# TRP-like ion channel pkd2 (pkd2), Schizosaccharomyces pombe

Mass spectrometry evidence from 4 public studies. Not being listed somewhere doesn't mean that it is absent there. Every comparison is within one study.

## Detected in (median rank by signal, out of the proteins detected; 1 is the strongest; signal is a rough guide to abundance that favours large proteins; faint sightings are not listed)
- cultured cells | #2000 of 3600 (1 study)

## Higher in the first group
- thiamine (3 h, slp1 repression) vs no thiamine (3 h), in fission yeast p41-nmt1:slp1 cells grown in EMM: 1.8-fold (n=4)

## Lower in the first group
- phosphate-free medium for 24 h vs before starvation, in Schizosaccharomyces pombe whole-cell lysates: 1.3-fold
- phosphate starvation for 12 h vs phosphate-replete medium, in culture medium of Schizosaccharomyces pombe cells grown in defined synthetic medium for 12 h: 2.1-fold (n=3)